Title: Resf1 Retroelement silencing factor 1 in Mus musculus

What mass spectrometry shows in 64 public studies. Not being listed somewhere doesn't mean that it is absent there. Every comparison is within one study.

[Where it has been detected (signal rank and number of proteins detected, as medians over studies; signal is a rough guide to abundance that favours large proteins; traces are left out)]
CGR8 cells; rank 460 of 6000 (1 study)
1-cell embryo; rank 1000 of 2500 (1 study)
lung adenocarcinoma cells; rank 2400 of 5500 (1 study)
gastruloids; rank 2500 of 5000 (1 study)
embryonic stem cells; rank 2700 of 5500 (16 studies, middle half 1700 to 3300)
late 1-cell embryo; rank 2700 of 5200 (2 studies, 2600 to 2700)
posterior presomitic mesoderm; rank 3400 of 7800 (1 study)
MII oocytes; rank 2800 of 5200 (2 studies, 2700 to 2900)
naive CD4+ T cells; rank 2700 of 4500 (1 study)
neural progenitor cells; rank 3200 of 6300 (1 study)
somites; rank 3600 of 7800 (1 study)
blood progenitor cells; rank 3900 of 8300 (1 study)
anterior presomitic mesoderm; rank 3900 of 7800 (1 study)
MutuDC cells; rank 3500 of 6400 (1 study)
Th2 cells; rank 4300 of 7100 (1 study)
ML-1 cells; rank 4400 of 7100 (1 study)
liver sinusoidal endothelial cells; rank 4200 of 6500 (1 study)
bone marrow inflammatory monocytes; rank 4400 of 6700 (1 study)
pluripotent stem cells; rank 4600 of 7000 (1 study)
CD4+ T cells; rank 4600 of 7100 (3 studies, 4500 to 4800)
microglia; rank 4400 of 6300 (1 study)
B cells; rank 4900 of 7200 (2 studies, 4600 to 5200)
MIN6 cells; rank 5400 of 8300 (1 study)
hepatoma cells; rank 5500 of 8600 (1 study)

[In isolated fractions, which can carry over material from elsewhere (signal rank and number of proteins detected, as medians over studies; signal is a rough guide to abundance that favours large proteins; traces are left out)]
early differentiated embryonic stem cells, chromatin; rank 920 of 4200 (1 study)
embryonic stem cells, chromatin; rank 860 of 3400 (4 studies, 670 to 1600)
pluripotent stem cells, chromatin; rank 1600 of 5600 (1 study)
bone marrow, membranes; rank 2500 of 8900 (1 study)

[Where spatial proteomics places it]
nucleus, non-chromatin; E14TG2a cells

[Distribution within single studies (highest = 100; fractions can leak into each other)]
paw skin 100, dorsal root ganglion 94

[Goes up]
PD184352 (2 uM) vs no inhibitor, both GP33-stimulated for 24 h [CD8 T cells sorted from lymph nodes of P14 TCR-transgenic mice after in vitro peptide stimulation]: 1.9-fold (n=3)
wild-type C. rodentium-attached cells (6 dpi) vs uninfected [EpCAM+ colonic epithelial cells sorted from distal colon of C57BL/6 mice]: 1.6-fold (n=3)
CRM12 C. rodentium-attached cells (6 dpi) vs uninfected [EpCAM+ colonic epithelial cells sorted from distal colon of C57BL/6 mice]: 1.5-fold (n=3)
2iL to serum/LIF for 1 day vs 2iL [mouse E14Tg2a embryonic stem cells]: 1.6-fold (n=3)
6-AN/Cys@ZIF-8 (24 h) vs untreated [mouse Hepa1-6 hepatoma cells]: 2.5-fold (n=4)
wild-type Citrobacter rodentium infection vs uninfected [intestinal epithelial cells isolated from the colon of mice]: 1.6-fold (n=2)
LPS (100 ng/ml, 24 h) vs untrained [macrophages differentiated in culture from mouse Hoxb8 progenitors with M-CSF]: 1.9-fold (n=4)
poly(I:C) (10 µg/ml, 24 h) vs untrained [macrophages differentiated in culture from mouse Hoxb8 progenitors with M-CSF]: 2.6-fold (n=4)
low arginine vs normal arginine medium, both with GCN2iB [mouse MBEC4 brain microvascular endothelial cells]: 1.7-fold (n=3)
tirapazamine-resistant subline (kept in 5 µM tirapazamine) vs parental line [mouse MH22a hepatoma cells]: 1.6-fold (n=3)
CpG vs mock [MutuDC dendritic cell line from mouse]: 2.1-fold (n=3)
Mettl9 knockout vs wild type [neural stem cells differentiated in culture from mouse E14 embryonic stem cells]: quantified only in Mettl9 KO (n=3)

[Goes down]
activated vs naive [primary B cells from mouse lymph nodes]: 2-fold (n=3)
TLR9 ligand added vs none, in wild-type B cells stimulated with anti-IgM and anti-CD40 [splenic CD23+ B cells from mice, purified and stimulated in vitro]: 1.4-fold (n=4)
96 h vs 0 h [mouse embryonic stem cell-derived gastruloids]: 1.6-fold (n=3)
120 h vs 0 h [mouse embryonic stem cell-derived gastruloids]: 1.9-fold (n=3)
72 h vs 0 h [mouse embryonic stem cell-derived gastruloids]: 1.7-fold (n=3)
late 2-cell embryo vs late 1-cell embryo [mouse oocytes and preimplantation embryos]: 2.4-fold (n=3)
IgE and IL-4 vs untreated [cultured primary mouse mast cells]: 2.4-fold (n=4)
IgE and IL-33 vs untreated [cultured primary mouse mast cells]: 1.9-fold (n=4)
IL-4 and IL-33 vs untreated [cultured primary mouse mast cells]: 1.9-fold (n=4)
IgE, IL-4 and IL-33 vs untreated [cultured primary mouse mast cells]: 3-fold (n=4)
4F mini-oocytes (day 21) vs in vivo fully grown oocytes [oocyte-like cells (mini-oocytes) induced in culture from mouse embryonic stem cells vs fully grown oocytes collected from ovaries of mice]: 12-fold (n=3)
24 h 2D culture of primary hepatocytes vs whole liver [primary hepatocytes isolated from liver of adult male C57BL/6NTac mice and 2D-cultured vs liver of adult male C57BL/6NTac mice]: quantified only in Liver (n=8)

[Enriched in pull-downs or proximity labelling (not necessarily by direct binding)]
CBX7 reader-BASU pull-down vs nuclear BASU alone [streptavidin pull-downs of nuclear lysates from mouse embryonic stem cells expressing BASU-tagged constructs]: 2.1-fold (n=4)
BirA*-LSD1 pull-down vs BirA*-NLS, retinoic acid for 24 h [streptavidin pull-downs from mouse embryonic stem cells stably expressing BirA* fusion proteins]: 2.3-fold (n=4)
BirA*-LSD1 pull-down vs BirA*-NLS, retinoic acid for 66 h [streptavidin pull-downs from mouse embryonic stem cells stably expressing BirA* fusion proteins]: 2.4-fold (n=4)
FLAG-Eif4a2 PTC pull-down vs empty FLAG vector [anti-FLAG pull-downs from Eif4a2-knockout mouse embryonic stem cells]: quantified only in Eif4a2 PTC (n=3)
H3K9me3-targeted ProtA-Turbo vs IgG-targeted control, in Suv39h wild-type cells [streptavidin pull-downs after antibody-targeted ProtA-Turbo biotinylation in mouse embryonic stem cells]: 4.6-fold (n=2)
H3K9me3-targeted ProtA-Turbo vs IgG-targeted control, in Suv39h1/2 double knockout cells [streptavidin pull-downs after antibody-targeted ProtA-Turbo biotinylation in mouse embryonic stem cells]: 5.3-fold (n=3)
Morc3-3xFLAG pull-down vs untagged control pull-down [anti-FLAG pull-downs from crosslinked chromatin of mouse embryonic stem cells]: quantified only in Morc3-FLAG (n=3)
wild-type Morc3-3xFLAG rescue pull-down vs untagged control pull-down [anti-FLAG pull-downs from crosslinked chromatin of mouse embryonic stem cells]: quantified only in Morc3 wt rescue (n=3)
full-length ZFP57-TurboID pull-down vs TurboID alone [streptavidin pull-downs of biotinylated proteins from nuclei of mouse embryonic stem cells]: 2.8-fold (n=4)
biotin-labelled p300 proximity pull-down vs no-biotin control [streptavidin pull-downs from mouse gastruloids expressing a p300 proximity-labelling fusion]: 4.5-fold (n=3)

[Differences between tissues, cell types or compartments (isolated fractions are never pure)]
BFP-positive vs reporter-negative cells [FACS-sorted cells from mouse embryonic stem cell-derived gastruloids]: 5.8-fold higher (n=3)

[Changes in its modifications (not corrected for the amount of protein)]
S1142 phosphorylation (Q5DTW7): TNF vs untreated, both unstimulated [mouse 3T3-L1 adipocytes differentiated in culture]: 6.3-fold higher (n=4)
S1142 phosphorylation (Q5DTW7): JAK2 V617F vs wild-type JAK2, both untreated [mouse Ba/F3 pro-B cells expressing JAK2]: 2.3-fold lower (n=4)
S1142 phosphorylation (Q5DTW7): ruxolitinib and EPO vs EPO alone, wild-type JAK2 [mouse Ba/F3 pro-B cells expressing JAK2]: 3.6-fold lower (n=4)
S1482 phosphorylation (Q5DTW7): 72 h of epiblast-like cell induction vs untreated [mouse embryonic stem cells (E14TG2a) differentiated towards epiblast-like cells]: 2.3-fold lower (n=4)
S1518 phosphorylation (Q5DTW7): JAK2 V617F vs wild-type JAK2, both untreated [mouse Ba/F3 pro-B cells expressing JAK2]: 1.6-fold higher (n=4)
S642 phosphorylation (Q5DTW7): quizartinib (24 h) vs untreated [mouse Ba/F3 cells expressing FLT3-ITD with the insertion in the juxtamembrane domain]: 1.7-fold higher (n=4)
S910 phosphorylation (Q5DTW7): TNF vs untreated, both insulin-stimulated [mouse 3T3-L1 adipocytes differentiated in culture]: 2.2-fold higher (n=4)
S910 phosphorylation (Q5DTW7): TNF vs untreated, both unstimulated [mouse 3T3-L1 adipocytes differentiated in culture]: 2.2-fold higher (n=4)
S910 phosphorylation (Q5DTW7): JAK2 V617F vs wild-type JAK2, both untreated [mouse Ba/F3 pro-B cells expressing JAK2]: 2.1-fold higher (n=4)